## Receptor-type tyrosine-protein phosphatase N2 (Ptprn2) in Mus musculus

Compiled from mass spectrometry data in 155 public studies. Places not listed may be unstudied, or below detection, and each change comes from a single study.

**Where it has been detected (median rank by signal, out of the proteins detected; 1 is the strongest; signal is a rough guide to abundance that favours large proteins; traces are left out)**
- cerebrospinal fluid	rank 130 of 900 (8 studies, middle half 110 to 140)
- pancreatic islets	rank 510 of 5700 (6 studies, 380 to 780)
- thalamus	rank 780 of 8800 (1 study)
- pancreatic beta cells	rank 440 of 2700 (2 studies, 110 to 760)
- hypothalamus	rank 880 of 3900 (9 studies, middle half 720 to 1300)
- cultured hippocampal neurons	rank 1300 of 4400 (1 study)
- hippocampal neurons	rank 1900 of 8000 (1 study)
- striatum	rank 1600 of 5700 (7 studies, 940 to 3200)
- nucleus accumbens	rank 1300 of 3400 (2 studies, 1100 to 1500)
- suprachiasmatic nucleus	rank 920 of 1500 (1 study)
- brain	rank 1900 of 5800 (35 studies, middle half 1400 to 2300)
- frontal cortex	rank 1900 of 5400 (2 studies, 1700 to 2000)
- prefrontal cortex	rank 1900 of 5600 (4 studies, 1700 to 2000)
- MIN6 cells	rank 1900 of 5600 (2 studies, 1300 to 2600)
- hippocampus	rank 1800 of 4800 (31 studies, middle half 1500 to 2200)
- cortex	rank 1900 of 5400 (2 studies)
- cerebral cortex	rank 2000 of 5600 (12 studies, middle half 1600 to 2300)
- ventral tegmental area	rank 1500 of 3200 (1 study)
- T cells	rank 2400 of 7400 (1 study)
- olfactory bulb	rank 2000 of 5200 (2 studies, 2000 to 2100)
- forebrain	rank 2400 of 7600 (1 study)
- primary neurons	rank 2700 of 9200 (1 study)
- spinal cord	rank 2200 of 5300 (2 studies, 2000 to 2400)
- dentate gyrus	rank 2100 of 4700 (1 study)
- quadriceps muscle	rank 1800 of 3100 (1 study)
- corpus callosum	rank 2300 of 5100 (2 studies, 2000 to 2700)
- dentate gyrus granule cell layer	rank 2000 of 3700 (1 study)
- pancreas	rank 2900 of 7400 (2 studies, 1000 to 4800)
- midbrain	rank 2700 of 5100 (1 study)
- cerebellum	rank 3000 of 6000 (5 studies, 270 to 4100)
- hippocampal CA pyramidal cell layer	rank 2400 of 3800 (1 study)
- mixed forebrain culture	rank 2300 of 3300 (1 study)
- circle of Willis	rank 2700 of 4000 (1 study)
- liver	rank 4000 of 8600 (3 studies, 2500 to 4500)
- gastric epithelial cells	rank 3100 of 4400 (1 study)
- kidney	rank 4800 of 11000 (1 study)
- large intestine	rank 4100 of 7300 (1 study)
- stomach	rank 4600 of 7400 (2 studies, 4500 to 4600)
- colon	rank 4600 of 7500 (3 studies, 2900 to 5200)
- retina	rank 4700 of 7300 (3 studies, 3100 to 5400)
- hippocampal graft (Homo sapiens with Mus musculus)	rank 4900 of 7600 (1 study)

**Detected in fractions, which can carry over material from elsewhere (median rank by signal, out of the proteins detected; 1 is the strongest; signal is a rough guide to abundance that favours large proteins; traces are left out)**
- brain, peptide fraction (molecular weight cut-off filtrate)	rank 160 of 630 (1 study)
- brain, membranes	rank 490 of 4300 (2 studies, 380 to 590)
- brain, extracellular vesicles	rank 480 of 2900 (2 studies, 410 to 550)
- cerebral cortex, synaptoneurosomes	rank 1100 of 8600 (1 study)
- cerebral cortex, synaptosomes	rank 1200 of 8100 (1 study)
- brain, synaptic vesicles	rank 750 of 3100 (1 study)
- inferior colliculus, synaptosome-enriched P2 fraction	rank 1000 of 4700 (1 study)
- hippocampus, synaptosomes	rank 1200 of 6400 (2 studies, 1100 to 1300)
- hippocampus, cytosol	rank 1500 of 7800 (1 study)
- cerebral cortex, cytosol	rank 1800 of 8200 (1 study)
- striatum, synaptosomes	rank 1800 of 7800 (1 study)

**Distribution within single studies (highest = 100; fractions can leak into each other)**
- brain 100, liver 25, kidney 23
- brain 100, large intestine 43, stomach 37, small intestine 30
- dorsal spinal cord 100, dorsal root ganglion 9, paw skin 2, sciatic nerve 2
- tectum 100, striatum 77, septum 62, hippocampus 60, down to cerebellum 31

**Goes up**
- brain of C57BL/6J mice | 4 weeks vs 1 week of age | 1.7× (n=9)

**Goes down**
- cerebrospinal fluid of mice | A30P alpha-synuclein transgenic vs wild type, at 18 months of age | 1.7× (n=6)
- cerebrospinal fluid of mice | 18 months vs 3 months of age, A30P transgenic | 1.9× (n=6)
- decellularized extracellular matrix of colon from mice | DSS colitis day 38 vs healthy | 3× (n=5)
- decellularized extracellular matrix of colon from mice | DSS colitis day 80 vs healthy | 3.3× (n=5)
- islets of Langerhans from young adult mice | beta-cell Atg7 knockout vs littermate control | 1.3× (n=3)

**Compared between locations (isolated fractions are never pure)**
- Mus musculus synaptic membranes | cerebellum vs hippocampus, males | 2.1× higher (n=4)
- Mus musculus | cerebellum vs frontal cortex | 1.7× lower (n=8)
- Mus musculus | dorsal spinal cord vs dorsal root ganglia | 12× higher (n=6)
- Mus musculus | cranial vs spinal motor neurons, both untreated at 0 h | 2× higher (n=2)
- Mus musculus | kidney vs brain | 4.4× lower (n=2)
- Mus musculus | liver vs brain | 4× lower (n=2)

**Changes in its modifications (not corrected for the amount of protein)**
- S185 phosphorylation (P80560): hippocampus of adult male C57BL/6N mice | pilocarpine-induced status epilepticus vs mock treatment, both 24 h after, diazepam given to both | 1.4× lower (n=4)
- S407 phosphorylation (P80560): hippocampus of adult male C57BL/6N mice | pilocarpine-induced status epilepticus vs mock treatment, both 4 h after, diazepam given to both | 1.3× lower (n=4)
- S407 phosphorylation (P80560): hippocampus of adult male C57BL/6N mice | pilocarpine-induced status epilepticus vs mock treatment, both 24 h after, diazepam given to both | 1.5× lower (n=4)
- S674 phosphorylation (P80560): hippocampus of adult male C57BL/6N mice | pilocarpine-induced status epilepticus vs mock treatment, both 4 h after, diazepam given to both | 1.4× higher (n=4)
- S678 phosphorylation (P80560): hippocampus of adult male C57BL/6N mice | pilocarpine-induced status epilepticus vs mock treatment, both 4 h after, diazepam given to both | 1.5× lower (n=4)